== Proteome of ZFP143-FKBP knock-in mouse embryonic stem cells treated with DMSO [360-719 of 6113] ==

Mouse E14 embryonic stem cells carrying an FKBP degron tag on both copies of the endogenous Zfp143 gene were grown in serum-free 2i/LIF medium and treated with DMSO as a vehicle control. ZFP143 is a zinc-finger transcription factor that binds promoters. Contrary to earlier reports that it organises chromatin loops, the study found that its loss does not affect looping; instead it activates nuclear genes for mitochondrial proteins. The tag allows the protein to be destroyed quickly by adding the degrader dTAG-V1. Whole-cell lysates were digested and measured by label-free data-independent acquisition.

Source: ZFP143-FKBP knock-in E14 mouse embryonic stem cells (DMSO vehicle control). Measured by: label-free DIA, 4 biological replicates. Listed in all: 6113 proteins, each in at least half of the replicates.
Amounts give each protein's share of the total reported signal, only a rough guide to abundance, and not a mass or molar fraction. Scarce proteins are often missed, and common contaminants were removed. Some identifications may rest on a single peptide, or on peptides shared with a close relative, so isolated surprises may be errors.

Transforming protein RhoA (Rhoa): 0.038%; Hexokinase HKDC1 (Hkdc1): 0.038%; Bifunctional glutamate/proline--tRNA ligase (Eprs1): 0.037%; Interferon-induced transmembrane protein 2 (Ifitm2/Ifitm3): 0.037%; RuvB-like 2 (Ruvbl2): 0.037%; Tubulin-specific chaperone A (Tbca): 0.037%; Small ribosomal subunit protein RACK1 (Rack1): 0.037%; Neurofilament light polypeptide (Nefl/Nefm/Nefh/…): 0.037%; Histone-binding protein RBBP4 (Rbbp4/Rbbp7): 0.037%; DNA replication licensing factor MCM4 (Mcm4): 0.036%; Histone acetyltransferase type B catalytic subunit (Hat1): 0.036%; Poly [ADP-ribose] polymerase 1 (Parp1): 0.036%; Integrin alpha-6 (Itga6): 0.036%; Leucine--tRNA ligase, cytoplasmic (Lars1): 0.036%; Myelin expression factor 2 (Myef2): 0.036%.
ADP/ATP translocase 2 (Slc25a5): 0.036%; Splicing factor U2AF 65 kDa subunit (U2af2): 0.036%; Heterogeneous nuclear ribonucleoprotein D-like (Hnrnpdl): 0.036%; Proteasome subunit alpha type-2 (Psma2): 0.036%; RNA-binding protein 33 (Rbm33): 0.036%; Poly(rC)-binding protein 2 (Pcbp2): 0.036%; Aspartate aminotransferase, mitochondrial (Got2): 0.035%; Far upstream element-binding protein 1 (Fubp1): 0.035%; RuvB-like 1 (Ruvbl1): 0.035%; Spliceosome RNA helicase Ddx39b (Ddx39b): 0.035%; F-actin-capping protein subunit beta (Capzb): 0.035%; RNA-binding protein 39 (Rbm39): 0.035%; Elongation factor Tu, mitochondrial (Tufm): 0.035%; Eukaryotic translation initiation factor 3 subunit E (Eif3e): 0.035%; Insulin-like growth factor 2 mRNA-binding protein 2 (Igf2bp2/Igf2bp3): 0.035%.
Adenylosuccinate synthetase isozyme 2 (Adss2): 0.034%; U6 snRNA-associated Sm-like protein LSm4 (Lsm4): 0.034%; Y-box-binding protein 1 (Ybx1): 0.034%; Stalled ribosome sensor GCN1 (Gcn1): 0.034%; Dihydrolipoyllysine-residue acetyltransferase component of pyruvate dehydrogenase complex, mitochondrial (Dlat): 0.034%; LINE-1 type transposase domain-containing protein 1 (L1td1): 0.034%; Phenylalanine--tRNA ligase beta subunit (Farsb): 0.033%; Heterogeneous nuclear ribonucleoprotein H (Hnrnph1): 0.033%; Eukaryotic translation initiation factor 4 gamma 1 (Eif4g1): 0.033%; Protein RCC2 (Rcc2): 0.033%; Clathrin light chain A (Clta): 0.033%; Ras-related C3 botulinum toxin substrate 1 (Rac1): 0.033%; 6-phosphogluconate dehydrogenase, decarboxylating (Pgd): 0.033%; Peripherin (Prph/Vim): 0.033%; Sodium/hydrogen exchanger 8 (Slc9a8): 0.033%.
tRNA N6-adenosine threonylcarbamoyltransferase (Osgep): 0.033%; Monofunctional C1-tetrahydrofolate synthase, mitochondrial (Mthfd1l/Mthfd1): 0.033%; Neurofilament medium polypeptide (Nefm/Vim/Des/…): 0.033%; Coronin-7 (Coro7): 0.032%; U6 snRNA-associated Sm-like protein LSm7 (Lsm7): 0.032%; Cytochrome b-c1 complex subunit 1, mitochondrial (Uqcrc1): 0.032%; Ras-related protein Rab-1A (Rab1a): 0.032%; CUGBP Elav-like family member 1 (Celf1): 0.032%; Cytochrome b-c1 complex subunit 7 (Uqcrb): 0.032%; Acireductone dioxygenase (Adi1): 0.032%; Proteasomal ubiquitin receptor ADRM1 (Adrm1): 0.032%; C-1-tetrahydrofolate synthase, cytoplasmic (Mthfd1): 0.032%; ATP-dependent RNA helicase DHX15 (Dhx15): 0.032%; Rab GDP dissociation inhibitor alpha (Gdi1/Gdi2): 0.032%; Splicing factor 1 (Sf1): 0.032%.
Myosin light polypeptide 6 (Myl6): 0.031%; Ubiquitin-like modifier-activating enzyme 1 (Uba1): 0.031%; Methionine adenosyltransferase 2 subunit beta (Mat2b): 0.031%; Clathrin heavy chain 1 (Cltc): 0.031%; DNA replication licensing factor MCM6 (Mcm6): 0.031%; Delta(14)-sterol reductase LBR (Lbr): 0.031%; Large ribosomal subunit protein eL38 (Rpl38): 0.031%; E3 ubiquitin-protein ligase NEDD4 (Nedd4): 0.031%; Eukaryotic translation initiation factor 3 subunit C (Eif3c): 0.031%; Aconitate hydratase, mitochondrial (Aco2): 0.031%; Thioredoxin-like protein 1 (Txnl1): 0.031%; Stathmin-2 (Stmn2): 0.031%; Arginine and glutamate-rich protein 1 (Arglu1): 0.031%; Catenin alpha-1 (Ctnna1): 0.031%; Peroxiredoxin-6 (Prdx6): 0.031%.
NSFL1 cofactor p47 (Nsfl1c): 0.031%; Peptidyl-prolyl cis-trans isomerase D (Ppid): 0.031%; Histone deacetylase complex subunit SAP18 (Sap18): 0.03%; 26S proteasome non-ATPase regulatory subunit 6 (Psmd6): 0.03%; Serine hydroxymethyltransferase, cytosolic (Shmt1): 0.03%; Glutamine--tRNA ligase (Qars1): 0.03%; DNA replication licensing factor MCM7 (Mcm7): 0.03%; Single-stranded DNA-binding protein, mitochondrial (Ssbp1): 0.03%; Eukaryotic translation initiation factor 2 subunit 3, X-linked (Eif2s3x/Eif2s3y): 0.03%; Transcription factor BTF3 (Btf3): 0.03%; Apoptosis inhibitor 5 (Api5): 0.03%; Cytosolic non-specific dipeptidase (Cndp2): 0.03%; Protein SGT1 homolog (Sugt1): 0.03%; Cullin-associated NEDD8-dissociated protein 1 (Cand1): 0.03%; Insulin-like growth factor 2 mRNA-binding protein 3 (Igf2bp3): 0.03%.
Asparagine--tRNA ligase, cytoplasmic (Nars1): 0.029%; V-type proton ATPase subunit B, brain isoform (Atp6v1b2): 0.029%; Thyroid hormone receptor-associated protein 3 (Thrap3): 0.029%; Nucleolar and coiled-body phosphoprotein 1 (Nolc1): 0.029%; NudC domain-containing protein 2 (Nudcd2): 0.029%; Adenylate kinase 4, mitochondrial (Ak4): 0.029%; Glucosidase 2 subunit beta (Prkcsh): 0.029%; Eukaryotic translation initiation factor 3 subunit D (Eif3d): 0.029%; Staphylococcal nuclease domain-containing protein 1 (Snd1): 0.029%; Proteasome subunit alpha type-8 (Psma8/Psma7): 0.029%; Protein dpy-30 homolog (Dpy30): 0.029%; Heterogeneous nuclear ribonucleoprotein A0 (Hnrnpa0): 0.029%; L-lactate dehydrogenase B chain (Ldhb): 0.029%; Replication protein A 32 kDa subunit (Rpa2): 0.029%; 14-3-3 protein epsilon (Ywhae): 0.028%.
Leucine-rich repeat-containing protein 59 (Lrrc59): 0.028%; Peptidyl-prolyl cis-trans isomerase-like 1 (Ppil1): 0.028%; SUMO-activating enzyme subunit 1 (Sae1): 0.028%; 26S proteasome regulatory subunit 6A (Psmc3): 0.028%; Sorting nexin-2 (Snx2): 0.028%; Eukaryotic translation initiation factor 2 subunit 1 (Eif2s1): 0.028%; RNA-binding protein 14 (Rbm14): 0.027%; Protein IMPACT (Impact): 0.027%; RNA-binding protein Raly (Raly): 0.027%; Pre-mRNA-processing factor 19 (Prpf19): 0.027%; Nucleolar protein 16 (Nop16): 0.027%; ATP synthase peripheral stalk subunit F6, mitochondrial (Atp5pf): 0.027%; Electron transfer flavoprotein subunit alpha, mitochondrial (Etfa): 0.027%; WASH complex subunit 2 (Washc2): 0.027%; 26S proteasome regulatory subunit 7 (Psmc2): 0.027%.
DAZ-associated protein 1 (Dazap1): 0.027%; Eukaryotic translation initiation factor 3 subunit A (Eif3a): 0.027%; RNA-binding protein with multiple splicing (Rbpms): 0.027%; Polypyrimidine tract-binding protein 2 (Ptbp2): 0.027%; RNA transcription, translation and transport factor protein (RTRAF): 0.027%; Thioredoxin domain-containing protein 17 (Txndc17): 0.027%; Activated RNA polymerase II transcriptional coactivator p15 (Sub1): 0.027%; Splicing factor 3B subunit 5 (Sf3b5): 0.027%; Glutathione peroxidase 1 (Gpx1): 0.027%; Hypoxia up-regulated protein 1 (Hyou1): 0.027%; ELAV-like protein 1 (Elavl1): 0.027%; Sodium/potassium-transporting ATPase subunit alpha-2 (Atp1a2/Atp1a1): 0.026%; Medium-chain specific acyl-CoA dehydrogenase, mitochondrial (Acadm): 0.026%; L-threonine 3-dehydrogenase, mitochondrial (Tdh): 0.026%; Alpha-actinin-1 (Actn1): 0.026%.
Telomere-associated protein RIF1 (Rif1): 0.026%; Serine/arginine repetitive matrix protein 2 (Srrm2): 0.026%; Vesicle-associated membrane protein-associated protein A (Vapa): 0.026%; Small nuclear ribonucleoprotein F (Snrpf): 0.026%; BUB3-interacting and GLEBS motif-containing protein ZNF207 (Znf207): 0.026%; Small nuclear ribonucleoprotein Sm D1 (Snrpd1): 0.026%; Lupus La protein homolog (Ssb): 0.026%; Nucleolar transcription factor 1 (Ubtf): 0.026%; Dynamin-1-like protein (Dnm1l): 0.026%; Glucose-6-phosphate isomerase (Gpi): 0.026%; Telomerase RNA component interacting RNase (Trir): 0.026%; ATP-binding cassette sub-family E member 1 (Abce1): 0.026%; Protein DEK (Dek): 0.025%; Sodium/potassium-transporting ATPase subunit alpha-3 (Atp1a3/Atp1a2/Atp1a1): 0.025%; H/ACA ribonucleoprotein complex subunit DKC1 (Dkc1): 0.025%.
DnaJ homolog subfamily C member 7 (Dnajc7): 0.025%; Src substrate cortactin (Cttn): 0.025%; PEST proteolytic signal-containing nuclear protein (Pcnp): 0.025%; Eukaryotic translation initiation factor 3 subunit G (Eif3g): 0.025%; Lactoylglutathione lyase (Glo1): 0.025%; Rab GDP dissociation inhibitor beta (Gdi2): 0.025%; Small ribosomal subunit protein eS24 (Rps24): 0.025%; Polyglutamine-binding protein 1 (Pqbp1): 0.025%; Eukaryotic translation initiation factor 2A (Eif2a): 0.025%; Cyclin-dependent kinase 1 (Cdk1/Cdk4/Cdk5/…): 0.024%; Perilipin-3 (Plin3): 0.024%; D-3-phosphoglycerate dehydrogenase (Phgdh): 0.024%; Aldo-keto reductase family 1 member B1 (Akr1b1): 0.024%; Prefoldin subunit 5 (Pfdn5): 0.024%; Serine/arginine-rich splicing factor 10 (Srsf10): 0.024%.
LIM domain and actin-binding protein 1 (Lima1): 0.024%; Uridine phosphorylase 1 (Upp1): 0.024%; 26S proteasome non-ATPase regulatory subunit 2 (Psmd2): 0.024%; Cell division cycle 5-like protein (Cdc5l): 0.024%; Stathmin-3 (Stmn3/Stmn1/Stmn2/…): 0.024%; Moesin (Msn): 0.024%; LIM domain-containing protein 2 (Limd2/Lima1): 0.024%; Eukaryotic translation initiation factor 6 (Eif6): 0.024%; Phosphatidate cytidylyltransferase, mitochondrial (Tamm41): 0.024%; Pre-mRNA-splicing factor ISY1 homolog (Isy1): 0.024%; Threonine--tRNA ligase 1, cytoplasmic (Tars1): 0.024%; ATP synthase peripheral stalk subunit b, mitochondrial (Atp5pb): 0.024%; Matrin-3 (Matr3): 0.023%; Nucleolar protein 56 (Nop56): 0.023%; Pyruvate dehydrogenase E1 component subunit alpha, somatic form, mitochondrial (Pdha1): 0.023%.
NEDD8-conjugating enzyme Ubc12 (Ube2m): 0.023%; Catenin beta-1 (Ctnnb1): 0.023%; Aminoacyl tRNA synthase complex-interacting multifunctional protein 1 (Aimp1): 0.023%; DnaJ homolog subfamily C member 8 (Dnajc8): 0.023%; Serine/threonine-protein phosphatase 2A catalytic subunit beta isoform (Ppp2cb/Ppp2ca): 0.023%; Amidophosphoribosyltransferase (Ppat): 0.023%; Guanine nucleotide-binding protein-like 3 (Gnl3): 0.023%; U1 small nuclear ribonucleoprotein A (Snrpa): 0.023%; Serrate RNA effector molecule homolog (Srrt): 0.023%; DNA damage-binding protein 1 (Ddb1): 0.023%; Charged multivesicular body protein 2a (Chmp2a): 0.022%; Coatomer subunit alpha (Copa): 0.022%; Calponin-3 (Cnn3): 0.022%; 5'-3' exoribonuclease 2 (Xrn2): 0.022%; Low molecular weight phosphotyrosine protein phosphatase (Acp1): 0.022%.
ATP synthase F(0) complex subunit f, mitochondrial (Atp5mf): 0.022%; U6 snRNA-associated Sm-like protein LSm8 (Lsm8): 0.022%; 26S proteasome regulatory subunit 10B (Psmc6): 0.022%; Coiled-coil domain-containing protein 124 (Ccdc124): 0.022%; Calumenin (Calu): 0.022%; Titin (Ttn): 0.022%; Coiled-coil-helix-coiled-coil-helix domain-containing protein 2 (Chchd2): 0.022%; Zinc finger CCCH-type antiviral protein 1 (Zc3hav1): 0.022%; Protein lin-28 homolog A (Lin28a): 0.022%; PC4 and SFRS1-interacting protein (Psip1): 0.022%; Succinate dehydrogenase [ubiquinone] iron-sulfur subunit, mitochondrial (Sdhb): 0.022%; Cyclic AMP-dependent transcription factor ATF-1 (Atf1): 0.022%; Heat shock 70 kDa protein 4L (Hspa4l/Hspa4/Hsph1): 0.022%; Prefoldin subunit 1 (Pfdn1): 0.022%; Hsp90 co-chaperone Cdc37 (Cdc37): 0.022%.
Proteasome subunit beta type-2 (Psmb2): 0.022%; Multifunctional protein CAD (Cad): 0.022%; Prefoldin subunit 3 (Vbp1): 0.022%; Eukaryotic translation initiation factor 3 subunit K (Eif3k): 0.022%; 26S proteasome non-ATPase regulatory subunit 4 (Psmd4): 0.022%; Protein disulfide-isomerase A6 (Pdia6): 0.021%; Eukaryotic translation initiation factor 3 subunit B (Eif3b): 0.021%; Transcription elongation factor A protein 1 (Tcea1): 0.021%; CCHC-type zinc finger nucleic acid binding protein (Cnbp): 0.021%; Dynein axonemal heavy chain 17 (Dnah17): 0.021%; Adenine phosphoribosyltransferase (Aprt): 0.021%; Protein LYRIC (Mtdh): 0.021%; Histone H2B type 1-K (H2bc12): 0.021%; Ribosomal L1 domain-containing protein 1 (Rsl1d1): 0.021%; Ubiquitin carboxyl-terminal hydrolase isozyme L3 (Uchl3): 0.021%.
Phosphoserine aminotransferase (Psat1): 0.021%; Basigin (Bsg): 0.021%; MICOS complex subunit Mic60 (Immt): 0.021%; Histidine--tRNA ligase, cytoplasmic (Hars1): 0.021%; Cleavage and polyadenylation specificity factor subunit 6 (Cpsf6): 0.021%; Crk-like protein (Crkl): 0.021%; RNA cytosine C(5)-methyltransferase NSUN2 (Nsun2): 0.021%; Splicing factor 3A subunit 3 (Sf3a3): 0.021%; Microtubule-associated protein 4 (Map4): 0.021%; SWI/SNF complex subunit SMARCC1 (Smarcc1/Smarcc2): 0.021%; Phosphoserine phosphatase (Psph): 0.02%; Bcl-2-associated transcription factor 1 (Bclaf1): 0.02%; Nucleolysin TIAR (Tial1): 0.02%; Nuclear pore complex protein Nup93 (Nup93): 0.02%; ATP-dependent RNA helicase DDX3X (Ddx3x): 0.02%.
Small EDRK-rich factor 2 (Serf2): 0.02%; Alcohol dehydrogenase class-3 (Adh5): 0.02%; Succinate dehydrogenase [ubiquinone] flavoprotein subunit, mitochondrial (Sdha): 0.02%; Ubiquitin-like protein NEDD8 (Nedd8): 0.02%; Flap endonuclease 1 (Fen1): 0.02%; Eukaryotic translation initiation factor 5 (Eif5): 0.02%; Eukaryotic translation initiation factor 4E (Eif4e): 0.02%; DnaJ homolog subfamily A member 1 (Dnaja1): 0.02%; RNA-binding protein FUS (Fus): 0.02%; Protein disulfide-isomerase A4 (Pdia4): 0.02%; Cystatin-B (Cstb): 0.02%; Enoyl-CoA hydratase, mitochondrial (Echs1): 0.02%; 26S proteasome non-ATPase regulatory subunit 13 (Psmd13): 0.02%; 26S proteasome non-ATPase regulatory subunit 8 (Psmd8): 0.02%; 26S proteasome non-ATPase regulatory subunit 11 (Psmd11): 0.02%.
DNA-directed RNA polymerases I, II, and III subunit RPABC1 (Polr2e): 0.02%; Nucleoporin p58/p45 (Nup58): 0.02%; Ataxin-2-like protein (Atxn2l): 0.02%; E3 ubiquitin-protein ligase RBX1 (Rbx1): 0.02%; UDP-N-acetylhexosamine pyrophosphorylase-like protein 1 (Uap1l1): 0.02%; Nuclear transport factor 2 (Nutf2): 0.02%; Protein canopy homolog 2 (Cnpy2): 0.02%; Undifferentiated embryonic cell transcription factor 1 (Utf1): 0.02%; Tyrosine--tRNA ligase, cytoplasmic (Yars1): 0.019%; Alpha-actinin-3 (Actn3/Actn4/Actn1/…): 0.019%; SWI/SNF-related matrix-associated actin-dependent regulator of chromatin subfamily A member 5 (Smarca5): 0.019%; Phosphoribosylformylglycinamidine synthase (Pfas): 0.019%; Sepiapterin reductase (Spr): 0.019%; Ras-related protein Rab-11B (Rab11b): 0.019%; Regulator of nonsense transcripts 1 (Upf1): 0.019%.
Poly(U)-binding-splicing factor PUF60 (Puf60): 0.019%; Guanine nucleotide-binding protein G(i) subunit alpha-2 (Gnai2/Gnas/Gnai3): 0.019%; Parathymosin (Ptms): 0.019%; Transcriptional coactivator YAP1 (Yap1): 0.019%; RNA-binding protein 25 (Rbm25): 0.019%; Spectrin beta chain, non-erythrocytic 1 (Sptbn1): 0.019%; ADP-ribosylation factor 3 (Arf3/Arf1): 0.019%; 26S proteasome regulatory subunit 4 (Psmc1): 0.019%; 26S proteasome regulatory subunit 8 (Psmc5): 0.019%; Proteasome subunit alpha type-7 (Psma7): 0.019%; Importin subunit alpha-1 (Kpna2): 0.019%; 28 kDa heat- and acid-stable phosphoprotein (Pdap1): 0.019%; Small glutamine-rich tetratricopeptide repeat-containing protein alpha (Sgta): 0.019%; Importin-5 (Ipo5): 0.019%; Succinate--CoA ligase [ADP/GDP-forming] subunit alpha, mitochondrial (Suclg1): 0.019%.
SUMO-conjugating enzyme UBC9 (Ube2i): 0.019%; Zinc finger CCHC domain-containing protein 8 (Zcchc8): 0.019%; Aspartate--tRNA ligase, cytoplasmic (Dars1): 0.019%; D-dopachrome decarboxylase (Ddt): 0.019%; DNA ligase 1 (Lig1): 0.019%; Pyruvate dehydrogenase E1 component subunit beta, mitochondrial (Pdhb): 0.019%; RNA-binding protein FXR1 (Fxr1): 0.019%; Serine/threonine-protein kinase PAK 4 (Pak4): 0.019%; Citrate synthase, mitochondrial (Cs): 0.019%; Septin-7 (Septin7): 0.018%; Lysine--tRNA ligase (Kars1): 0.018%; Splicing factor 3B subunit 3 (Sf3b3): 0.018%; ATPase family AAA domain-containing protein 3A (Atad3a): 0.018%; Eukaryotic translation initiation factor 2 subunit 3, Y-linked (Eif2s3y): 0.018%; ATP-binding cassette sub-family F member 2 (Abcf2): 0.018%.
Serine/arginine-rich splicing factor 9 (Srsf9): 0.018%; Dynactin subunit 2 (Dctn2): 0.018%; WW domain-binding protein 11 (Wbp11): 0.018%; Sorting nexin-3 (Snx3): 0.018%; U3 small nucleolar RNA-interacting protein 2 (Rrp9): 0.018%; Glycylpeptide N-tetradecanoyltransferase 1 (Nmt1): 0.018%; Hexokinase-1 (Hk1): 0.018%; Eukaryotic peptide chain release factor GTP-binding subunit ERF3B (Gspt2/Gspt1): 0.018%; Xaa-Pro aminopeptidase 1 (Xpnpep1): 0.018%; Guanine nucleotide-binding protein G(I)/G(S)/G(T) subunit beta-1 (Gnb1): 0.018%; Acyl-CoA-binding protein (Dbi): 0.018%; Aminomethyltransferase, mitochondrial (Amt): 0.018%; Elongin-B (Elob): 0.018%; KH domain-containing RNA-binding protein QKI (Qki): 0.018%; Chromatin target of PRMT1 protein (Chtop): 0.017%.
Treacle protein (Tcof1): 0.017%; V-type proton ATPase catalytic subunit A (Atp6v1a): 0.017%; Structural maintenance of chromosomes protein 2 (Smc2): 0.017%; Hydroxymethylglutaryl-CoA synthase, cytoplasmic (Hmgcs1): 0.017%; Proteasome subunit alpha type-4 (Psma4): 0.017%; Alpha-2-macroglobulin receptor-associated protein (Lrpap1): 0.017%; Scaffold attachment factor B1 (Safb): 0.017%; Ribosome biogenesis protein BOP1 (Bop1): 0.017%; Methyl-CpG-binding domain protein 3 (Mbd3): 0.017%; Isocitrate dehydrogenase [NAD] subunit alpha, mitochondrial (Idh3a): 0.017%; Sarcoplasmic/endoplasmic reticulum calcium ATPase 2 (Atp2a2): 0.017%; Craniofacial development protein 1 (Cfdp1): 0.017%; RNA 2'-O-methyltransferase FBLL1 (Fbll1): 0.017%; Filamin-A (Flna): 0.017%; Endothelial differentiation-related factor 1 (Edf1): 0.017%.
Glutathione S-transferase P 1 (Gstp1): 0.017%; Isocitrate dehydrogenase [NADP], mitochondrial (Idh2): 0.017%; Transcriptional regulator protein Pur-beta (Purb/Pura): 0.017%; Endophilin-A2 (Sh3gl1/Sh3gl2): 0.017%; Ribonuclease inhibitor (Rnh1): 0.017%; Thioredoxin-dependent peroxide reductase, mitochondrial (Prdx3): 0.017%; Cold shock domain-containing protein E1 (Csde1): 0.017%; Actin-related protein 2/3 complex subunit 5 (Arpc5): 0.017%; Large ribosomal subunit protein bL12m (Mrpl12): 0.017%; N-alpha-acetyltransferase 50 (Naa50): 0.017%; Adenylyl cyclase-associated protein 1 (Cap1): 0.017%; Protein CASC3 (Casc3): 0.017%; E3 ubiquitin-protein ligase UHRF1 (Uhrf1): 0.017%; Protein FAM25A (Fam25a): 0.017%; Dihydrofolate reductase (Dhfr): 0.017%.
Dolichyl-diphosphooligosaccharide--protein glycosyltransferase 48 kDa subunit (Ddost): 0.017%; E3 SUMO-protein ligase RanBP2 (Ranbp2): 0.017%; Proteasome activator complex subunit 1 (Psme1): 0.016%; Actin, aortic smooth muscle (Acta2/Actc1): 0.016%; Chromobox protein homolog 5 (Cbx5): 0.016%; Nucleoprotein TPR (Tpr): 0.016%; Eukaryotic translation initiation factor 3 subunit I (Eif3i): 0.016%; Coronin-1C (Coro1c): 0.016%; Transcription elongation regulator 1 (Tcerg1): 0.016%; Filamin-B (Flnb): 0.016%; DNA repair nuclease/redox regulator APEX1 (Apex1): 0.016%; Protein LSM14 homolog A (Lsm14a): 0.016%; Arginine--tRNA ligase, cytoplasmic (Rars1): 0.016%; Actin-related protein 2/3 complex subunit 3 (Arpc3): 0.016%; Ubiquitin-conjugating enzyme E2 L3 (Ube2l3): 0.016%.